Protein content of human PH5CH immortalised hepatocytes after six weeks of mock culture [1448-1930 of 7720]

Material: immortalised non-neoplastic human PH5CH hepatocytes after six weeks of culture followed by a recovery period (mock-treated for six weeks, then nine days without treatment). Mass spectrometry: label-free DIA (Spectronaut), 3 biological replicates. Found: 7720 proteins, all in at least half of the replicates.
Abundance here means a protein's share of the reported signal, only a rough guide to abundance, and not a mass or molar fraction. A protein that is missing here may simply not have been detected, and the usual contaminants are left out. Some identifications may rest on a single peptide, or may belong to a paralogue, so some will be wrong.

| gene | amount (ppm) | seen in |
| --- | --- | --- |
| RRAS | 71 | 3/3 |
| AP2A2 | 71 | 3/3 |
| GNB1 | 70 | 3/3 |
| PAIP1 | 70 | 3/3 |
| DUSP23 | 70 | 3/3 |
| ETNPPL | 70 | 3/3 |
| GAR1 | 70 | 3/3 |
| OSTF1 | 70 | 3/3 |
| DRG2 | 70 | 3/3 |
| NUP37 | 70 | 3/3 |
| DYNC1LI1 | 70 | 3/3 |
| ZRANB2 | 70 | 3/3 |
| UBE2L3 | 70 | 3/3 |
| NDUFA9 | 70 | 3/3 |
| CRTAP | 69 | 3/3 |
| ABCF2 | 69 | 3/3 |
| RTN3 | 69 | 3/3 |
| LRRC40 | 69 | 3/3 |
| PROCR | 69 | 3/3 |
| ZHX2 | 69 | 3/3 |
| HSPBP1 | 69 | 3/3 |
| MVD | 69 | 3/3 |
| CCDC6 | 69 | 3/3 |
| XRCC1 | 69 | 3/3 |
| ILK | 69 | 3/3 |
| PFDN1 | 69 | 3/3 |
| PPP3CB | 69 | 3/3 |
| PLK1 | 69 | 3/3 |
| SNAP29 | 69 | 3/3 |
| FTSJ3 | 69 | 3/3 |
| RPA3 | 69 | 3/3 |
| FAF1 | 69 | 3/3 |
| PML | 69 | 3/3 |
| FAM120A | 69 | 3/3 |
| PRPF3 | 69 | 3/3 |
| LIN7C | 69 | 3/3 |
| CDA | 69 | 3/3 |
| MCCC2 | 68 | 3/3 |
| DNAJB11 | 68 | 3/3 |
| MYL9 | 68 | 3/3 |
| LONP1 | 68 | 3/3 |
| ZC3H11A | 68 | 3/3 |
| YLPM1 | 68 | 3/3 |
| UBL5 | 68 | 3/3 |
| CTSA | 68 | 3/3 |
| RTRAF | 68 | 3/3 |
| XPO5 | 68 | 3/3 |
| GSK3B | 68 | 3/3 |
| CAPG | 68 | 3/3 |
| LSM4 | 68 | 3/3 |
| RHOG | 68 | 3/3 |
| RTF2 | 68 | 3/3 |
| CWC15 | 68 | 3/3 |
| PUS7 | 68 | 3/3 |
| RBM10 | 68 | 3/3 |
| TCEAL4 | 68 | 3/3 |
| PRRC2A | 68 | 3/3 |
| SLK | 68 | 3/3 |
| ACACA | 67 | 3/3 |
| GIGYF2 | 67 | 3/3 |
| ATP6V1H | 67 | 3/3 |
| GABARAPL2 | 67 | 3/3 |
| CBFB | 67 | 3/3 |
| PLOD1 | 67 | 3/3 |
| UBR4 | 67 | 3/3 |
| HSP90AA4P | 67 | 3/3 |
| GALNT2 | 67 | 3/3 |
| FERMT2 | 67 | 3/3 |
| MORF4L2 | 67 | 3/3 |
| MYO1B | 67 | 3/3 |
| CBR3 | 67 | 3/3 |
| ATP6V1B1 | 67 | 3/3 |
| TJP1 | 67 | 3/3 |
| PSMD12 | 67 | 3/3 |
| NDUFV2 | 67 | 3/3 |
| COL6A3 | 67 | 3/3 |
| PHF6 | 67 | 3/3 |
| TIMM50 | 67 | 3/3 |
| UTP20 | 67 | 3/3 |
| OXSR1 | 66 | 3/3 |
| NDUFV1 | 66 | 3/3 |
| GHITM | 66 | 3/3 |
| RNPS1 | 66 | 3/3 |
| NUP214 | 66 | 3/3 |
| NUDCD1 | 66 | 3/3 |
| CYP51A1 | 66 | 3/3 |
| ISG15 | 66 | 3/3 |
| DCTPP1 | 66 | 3/3 |
| TUBB4A | 66 | 3/3 |
| DR1 | 66 | 3/3 |
| LMO7 | 66 | 3/3 |
| AIDA | 66 | 3/3 |
| OGT | 66 | 3/3 |
| NDUFB2 | 66 | 2/3 |
| LANCL1 | 66 | 3/3 |
| NELFB | 66 | 3/3 |
| PALM2AKAP2 | 66 | 3/3 |
| MYDGF | 66 | 3/3 |
| AKAP17A | 66 | 3/3 |
| INCENP | 66 | 3/3 |
| PSMD6 | 66 | 3/3 |
| CBX5 | 65 | 3/3 |
| PAPOLA | 65 | 3/3 |
| DHX8 | 65 | 3/3 |
| WDR77 | 65 | 3/3 |
| PTPN11 | 65 | 3/3 |
| GYG1 | 65 | 3/3 |
| PPP2R5D | 65 | 3/3 |
| DNPEP | 65 | 3/3 |
| ABRACL | 65 | 3/3 |
| NOB1 | 65 | 3/3 |
| GBA1 | 65 | 3/3 |
| TRIP12 | 65 | 3/3 |
| RPL32 | 65 | 3/3 |
| EIF2B5 | 65 | 3/3 |
| ANXA4 | 65 | 3/3 |
| ITGAV | 65 | 3/3 |
| UPF3B | 64 | 3/3 |
| PRMT1 | 64 | 3/3 |
| RBMS2 | 64 | 3/3 |
| BAZ1B | 64 | 3/3 |
| SEC23A | 64 | 3/3 |
| DAZAP1 | 64 | 3/3 |
| TRAM1 | 64 | 3/3 |
| GNAI3 | 64 | 3/3 |
| AKR1A1 | 64 | 3/3 |
| NUP43 | 64 | 3/3 |
| TBRG4 | 64 | 3/3 |
| RECQL | 64 | 3/3 |
| LACTB2 | 64 | 3/3 |
| SRP72 | 64 | 3/3 |
| MAGED2 | 64 | 3/3 |
| FIP1L1 | 63 | 3/3 |
| DDAH2 | 63 | 3/3 |
| MYO1A | 63 | 3/3 |
| PSMG2 | 63 | 3/3 |
| XPOT | 63 | 3/3 |
| SCAMP4 | 63 | 3/3 |
| MRPL1 | 63 | 3/3 |
| SLAIN2 | 63 | 3/3 |
| THOC2 | 63 | 3/3 |
| SEPHS1 | 63 | 3/3 |
| NUP50 | 63 | 3/3 |
| PLS3 | 63 | 3/3 |
| CYB5A | 63 | 3/3 |
| ARHGEF1 | 63 | 3/3 |
| DFFA | 63 | 3/3 |
| REXO2 | 63 | 3/3 |
| MTHFD2 | 63 | 3/3 |
| ADK | 62 | 3/3 |
| ACAA2 | 62 | 3/3 |
| AP3B1 | 62 | 3/3 |
| CELF1 | 62 | 3/3 |
| MRPS7 | 62 | 3/3 |
| SLC25A22 | 62 | 3/3 |
| UBE2G1 | 62 | 3/3 |
| EIF2B3 | 62 | 3/3 |
| UCHL3 | 62 | 3/3 |
| MAP7D3 | 62 | 3/3 |
| AXL | 62 | 3/3 |
| CGGBP1 | 62 | 3/3 |
| CARM1 | 62 | 3/3 |
| TCEA2 | 62 | 3/3 |
| GSTK1 | 62 | 3/3 |
| MRTFB | 62 | 3/3 |
| PFKM | 62 | 3/3 |
| SERPINE1 | 62 | 3/3 |
| RBM15 | 62 | 3/3 |
| CNOT3 | 62 | 3/3 |
| DPM1 | 62 | 3/3 |
| AKR7A2 | 62 | 3/3 |
| POLDIP3 | 62 | 3/3 |
| AMPD2 | 62 | 3/3 |
| GALNT10 | 62 | 3/3 |
| REEP5 | 61 | 3/3 |
| EGFR | 61 | 3/3 |
| TMEM258 | 61 | 3/3 |
| SRP54 | 61 | 3/3 |
| SUPT6H | 61 | 3/3 |
| PTPN1 | 61 | 3/3 |
| MRPL11 | 61 | 3/3 |
| GCDH | 61 | 3/3 |
| NUP155 | 61 | 3/3 |
| MDC1 | 61 | 3/3 |
| P4HA2 | 61 | 3/3 |
| UBAP2 | 61 | 3/3 |
| YES1 | 61 | 3/3 |
| CAV1 | 61 | 3/3 |
| DAP3 | 61 | 3/3 |
| PES1 | 61 | 3/3 |
| ANKFY1 | 61 | 3/3 |
| ADD1 | 61 | 3/3 |
| TIMM23 | 60 | 3/3 |
| DIABLO | 60 | 3/3 |
| SCFD1 | 60 | 3/3 |
| PAPSS1 | 60 | 3/3 |
| KATNA1 | 60 | 3/3 |
| SPICE1 | 60 | 3/3 |
| SRPRB | 60 | 3/3 |
| DDX50 | 60 | 3/3 |
| CCNK | 60 | 3/3 |
| DLG1 | 60 | 3/3 |
| ZNF207 | 60 | 3/3 |
| PGM1 | 60 | 3/3 |
| ASF1B | 60 | 3/3 |
| STK24 | 60 | 3/3 |
| TP53 | 60 | 3/3 |
| IFT81 | 60 | 3/3 |
| MAVS | 60 | 3/3 |
| MOV10 | 59 | 3/3 |
| NCK1 | 59 | 3/3 |
| CCDC86 | 59 | 3/3 |
| NECTIN2 | 59 | 3/3 |
| TSNAX | 59 | 3/3 |
| PTCD3 | 59 | 3/3 |
| NUP133 | 59 | 3/3 |
| SSH3 | 59 | 3/3 |
| FKBP2 | 59 | 3/3 |
| COX5A | 59 | 3/3 |
| RRP9 | 59 | 3/3 |
| COPS7A | 59 | 3/3 |
| KLC1 | 59 | 3/3 |
| SAFB | 59 | 3/3 |
| CIAPIN1 | 59 | 3/3 |
| PFDN2 | 59 | 3/3 |
| SMS | 59 | 3/3 |
| CHTOP | 59 | 3/3 |
| HIBADH | 59 | 3/3 |
| BBS1 | 59 | 3/3 |
| GNAI1 | 58 | 3/3 |
| DLAT | 58 | 3/3 |
| PLBD2 | 58 | 3/3 |
| RFC5 | 58 | 3/3 |
| NUP210 | 58 | 3/3 |
| SAMHD1 | 58 | 3/3 |
| SLC16A1 | 58 | 3/3 |
| NUDCD2 | 58 | 3/3 |
| KANK2 | 58 | 3/3 |
| UQCR10 | 58 | 3/3 |
| CKAP5 | 58 | 3/3 |
| TOMM20 | 58 | 3/3 |
| HEXIM1 | 58 | 3/3 |
| SNX1 | 58 | 3/3 |
| ASPSCR1 | 58 | 3/3 |
| MRPL41 | 58 | 3/3 |
| HINT2 | 58 | 3/3 |
| PDS5A | 58 | 3/3 |
| FAR1 | 58 | 3/3 |
| RAB9A | 58 | 3/3 |
| TIGAR | 57 | 3/3 |
| RO60 | 57 | 3/3 |
| CCS | 57 | 3/3 |
| PPME1 | 57 | 3/3 |
| MRPS18A | 57 | 3/3 |
| FADD | 57 | 3/3 |
| MRI1 | 57 | 3/3 |
| COPS6 | 57 | 3/3 |
| STX7 | 57 | 3/3 |
| PRKAR2A | 57 | 3/3 |
| MRPL38 | 57 | 3/3 |
| GABPA | 57 | 3/3 |
| IWS1 | 57 | 3/3 |
| KRI1 | 57 | 3/3 |
| MRPS22 | 57 | 3/3 |
| CASP7 | 57 | 3/3 |
| SH3BP4 | 57 | 3/3 |
| NRAS | 57 | 3/3 |
| CTSB | 57 | 3/3 |
| NELFA | 57 | 3/3 |
| SF3B4 | 57 | 3/3 |
| SMTN | 57 | 3/3 |
| XPNPEP1 | 57 | 3/3 |
| DUSP3 | 57 | 3/3 |
| STUB1 | 57 | 3/3 |
| CLINT1 | 57 | 3/3 |
| MRRF | 57 | 3/3 |
| AP3S1 | 57 | 3/3 |
| USP39 | 57 | 3/3 |
| POLDIP2 | 57 | 3/3 |
| AASDHPPT | 57 | 3/3 |
| ADRM1 | 57 | 3/3 |
| UBQLN1 | 56 | 3/3 |
| UBTF | 56 | 3/3 |
| MTAP | 56 | 3/3 |
| RAD21 | 56 | 3/3 |
| NDUFS8 | 56 | 3/3 |
| OSBPL9 | 56 | 3/3 |
| WDR82 | 56 | 3/3 |
| SLC2A3 | 56 | 2/3 |
| ABCB1 | 56 | 3/3 |
| ARFGAP2 | 56 | 3/3 |
| HNRNPH2 | 56 | 3/3 |
| PDXDC1 | 56 | 3/3 |
| AQR | 56 | 3/3 |
| YME1L1 | 56 | 3/3 |
| NEK7 | 56 | 3/3 |
| GSTM2 | 56 | 3/3 |
| SH3BGRL | 56 | 3/3 |
| IKBIP | 56 | 3/3 |
| USP8 | 56 | 3/3 |
| CAPZA2 | 56 | 3/3 |
| DIS3L2 | 56 | 3/3 |
| H1-10 | 56 | 3/3 |
| NPC2 | 56 | 3/3 |
| FTO | 56 | 3/3 |
| MRPL22 | 56 | 3/3 |
| SELENBP1 | 56 | 3/3 |
| IFT27 | 56 | 3/3 |
| MAP2K2 | 56 | 3/3 |
| RUFY1 | 56 | 3/3 |
| MPST | 56 | 3/3 |
| KCTD12 | 56 | 3/3 |
| DDX39A | 56 | 3/3 |
| PPP6C | 56 | 3/3 |
| ABCF3 | 56 | 3/3 |
| SUCLG2 | 56 | 3/3 |
| PLPBP | 55 | 3/3 |
| NIPSNAP2 | 55 | 3/3 |
| NUCB1 | 55 | 3/3 |
| PKP2 | 55 | 3/3 |
| TIMM13 | 55 | 3/3 |
| SPAG9 | 55 | 3/3 |
| COPS4 | 55 | 3/3 |
| TPM2 | 55 | 3/3 |
| TRA2A | 55 | 3/3 |
| KDM2A | 55 | 3/3 |
| CIAO2B | 55 | 3/3 |
| MACF1 | 55 | 3/3 |
| ACBD3 | 55 | 3/3 |
| GTF3C3 | 55 | 3/3 |
| DERL1 | 55 | 3/3 |
| YKT6 | 55 | 3/3 |
| MTCH2 | 55 | 3/3 |
| KEAP1 | 55 | 3/3 |
| HMBS | 55 | 3/3 |
| AP1B1 | 55 | 3/3 |
| COA7 | 55 | 3/3 |
| LSG1 | 55 | 3/3 |
| BID | 55 | 3/3 |
| VPS26A | 54 | 3/3 |
| SEC24D | 54 | 3/3 |
| NOP16 | 54 | 3/3 |
| WDHD1 | 54 | 3/3 |
| BPNT1 | 54 | 3/3 |
| TUBB2B | 54 | 3/3 |
| AGFG1 | 54 | 3/3 |
| THOC1 | 54 | 3/3 |
| SRC | 54 | 3/3 |
| IRGQ | 54 | 3/3 |
| OPA1 | 54 | 3/3 |
| NEMF | 54 | 3/3 |
| PLAA | 54 | 3/3 |
| NT5C2 | 54 | 3/3 |
| PFN2 | 54 | 3/3 |
| MAGOH | 54 | 3/3 |
| CRKL | 54 | 3/3 |
| IGF2R | 54 | 3/3 |
| SEC61A1 | 54 | 3/3 |
| GALM | 54 | 3/3 |
| CISD2 | 54 | 3/3 |
| CUL1 | 54 | 3/3 |
| AGPAT4 | 54 | 2/3 |
| CPSF1 | 54 | 3/3 |
| RAB8A | 53 | 3/3 |
| PBDC1 | 53 | 3/3 |
| STK4 | 53 | 3/3 |
| POLD1 | 53 | 3/3 |
| SMNDC1 | 53 | 3/3 |
| SCRN1 | 53 | 3/3 |
| TRAPPC11 | 53 | 3/3 |
| PC | 53 | 3/3 |
| SIPA1 | 53 | 3/3 |
| EXOSC4 | 53 | 3/3 |
| PYCR2 | 53 | 3/3 |
| WDR36 | 53 | 3/3 |
| PRPS1 | 53 | 3/3 |
| RFC3 | 53 | 3/3 |
| MAGT1 | 53 | 3/3 |
| ADNP | 53 | 3/3 |
| CSNK2B | 53 | 3/3 |
| EXOSC3 | 53 | 3/3 |
| CRK | 53 | 3/3 |
| DLC1 | 53 | 3/3 |
| GRWD1 | 53 | 3/3 |
| RMDN3 | 53 | 3/3 |
| CPS1 | 53 | 3/3 |
| UBE2H | 53 | 3/3 |
| PPA2 | 53 | 3/3 |
| FKBP10 | 53 | 3/3 |
| MARCKS | 53 | 3/3 |
| GINS4 | 53 | 3/3 |
| DENND1A | 53 | 3/3 |
| TMED10 | 52 | 3/3 |
| IFT74 | 52 | 3/3 |
| NEDD4 | 52 | 3/3 |
| ADAM9 | 52 | 3/3 |
| OBSL1 | 52 | 3/3 |
| VPS4A | 52 | 3/3 |
| BROX | 52 | 3/3 |
| DLGAP5 | 52 | 3/3 |
| TRIP10 | 52 | 3/3 |
| ABHD12 | 52 | 3/3 |
| HNRNPUL1 | 52 | 3/3 |
| PICALM | 52 | 3/3 |
| TRNT1 | 52 | 3/3 |
| DCTN1 | 52 | 3/3 |
| NIT2 | 52 | 3/3 |
| NUDT16 | 52 | 3/3 |
| BAG2 | 52 | 3/3 |
| DNM1 | 52 | 3/3 |
| TOE1 | 52 | 3/3 |
| PPP4R3B | 52 | 3/3 |
| PPP2R5C | 52 | 3/3 |
| PPM1F | 52 | 3/3 |
| EXOSC10 | 52 | 3/3 |
| NDUFB10 | 52 | 3/3 |
| PDE12 | 52 | 3/3 |
| PLCB3 | 52 | 3/3 |
| NOL7 | 52 | 3/3 |
| TRMT112 | 52 | 3/3 |
| ATP6V1F | 52 | 3/3 |
| DOCK7 | 51 | 3/3 |
| EMC8 | 51 | 3/3 |
| ABI2 | 51 | 3/3 |
| EMC7 | 51 | 3/3 |
| TMPRSS9 | 51 | 3/3 |
| CLPB | 51 | 3/3 |
| NEDD4L | 51 | 3/3 |
| COL6A5 | 51 | 3/3 |
| FAM184A | 51 | 3/3 |
| STXBP2 | 51 | 3/3 |
| RBM17 | 51 | 3/3 |
| NDUFS3 | 51 | 3/3 |
| RRM2 | 51 | 3/3 |
| FAF2 | 51 | 3/3 |
| NOL6 | 51 | 3/3 |
| PPT1 | 51 | 3/3 |
| SYNGR2 | 51 | 3/3 |
| ZNF638 | 51 | 3/3 |
| PPP1R18 | 51 | 3/3 |
| MCAM | 51 | 3/3 |
| PAF1 | 51 | 3/3 |
| ARL6IP5 | 51 | 3/3 |
| ZW10 | 51 | 3/3 |
| MRPS24 | 51 | 3/3 |
| CHTF18 | 51 | 3/3 |
| ATL1 | 51 | 3/3 |
| MAPK3 | 51 | 3/3 |
| IVD | 51 | 3/3 |
| POR | 51 | 3/3 |
| UNG | 51 | 3/3 |
| DCTN4 | 51 | 3/3 |
| MLEC | 51 | 3/3 |
| ATP6V1E1 | 51 | 3/3 |
| LPCAT2 | 51 | 3/3 |
| CRIP2 | 51 | 3/3 |
| MRPL43 | 51 | 3/3 |
| TUBA1C | 50 | 3/3 |
| ACOT8 | 50 | 3/3 |
| ACSM2B | 50 | 3/3 |
| ANP32E | 50 | 3/3 |
| ACAD9 | 50 | 3/3 |
| AGR2 | 50 | 3/3 |
| EDC3 | 50 | 3/3 |
| RIDA | 50 | 3/3 |
| SEC13 | 50 | 3/3 |
| RRP1B | 50 | 3/3 |
| PDCD6 | 50 | 3/3 |
| MBOAT7 | 50 | 3/3 |
| COPS2 | 50 | 3/3 |
| TNS3 | 50 | 3/3 |
| ROCK2 | 50 | 3/3 |
| ZWINT | 50 | 3/3 |
| TNPO2 | 50 | 3/3 |
| BTF3L4 | 50 | 3/3 |
| NDRG3 | 50 | 3/3 |
| SNRNP40 | 50 | 3/3 |
| RAB22A | 50 | 3/3 |
| PUM1 | 50 | 3/3 |
| BPHL | 50 | 3/3 |
| CFAP20 | 50 | 3/3 |
| RBX1 | 50 | 3/3 |
| LAMC1 | 50 | 3/3 |